**P-type phospholipid transporter (Abcb1a), Rattus norvegicus**

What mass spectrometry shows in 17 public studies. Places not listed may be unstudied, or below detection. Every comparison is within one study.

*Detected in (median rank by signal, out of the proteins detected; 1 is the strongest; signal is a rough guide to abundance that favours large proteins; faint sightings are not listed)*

urine [rank 740 of 1900 (1 study)]
hippocampus [rank 2000 of 8000 (3 studies, 1200 to 2500)]
kidney [rank 2000 of 6500 (2 studies, 1700 to 2300)]
brain [rank 2000 of 6100 (2 studies, 1700 to 2300)]
trigeminal ganglion [rank 1900 of 4800 (1 study)]
spinal cord [rank 2500 of 7100 (1 study)]
heart [rank 2500 of 6700 (1 study)]
cultured neuronal cells [rank 2600 of 6300 (1 study)]
bone marrow mesenchymal stromal cells [rank 2900 of 7300 (1 study)]
liver [rank 2100 of 3500 (2 studies, 2000 to 2300)]
neocortex [rank 2100 of 3300 (1 study)]
cerebellar white matter [rank 3000 of 4900 (1 study)]
frontal cortex [rank 3000 of 4800 (1 study)]
left ventricle [rank 3300 of 5400 (1 study)]
cerebellum molecular layer [rank 3400 of 5100 (1 study)]
right atrium [rank 3700 of 5700 (1 study)]
right ventricle [rank 3700 of 5300 (1 study)]
neurointermediate lobe of pituitary [rank 4700 of 6800 (1 study)]

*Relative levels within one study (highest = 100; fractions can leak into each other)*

kidney 100, lung 37, testis 25

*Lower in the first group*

liver of adult female Wistar rats | pregnancy (day 18 of gestation) vs non-pregnant | 2.2-fold (n=7)

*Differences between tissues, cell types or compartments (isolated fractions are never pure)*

Rattus norvegicus | lung vs kidney | 2.8-fold lower (n=4)
Rattus norvegicus | testis vs kidney | 3.9-fold lower (n=4)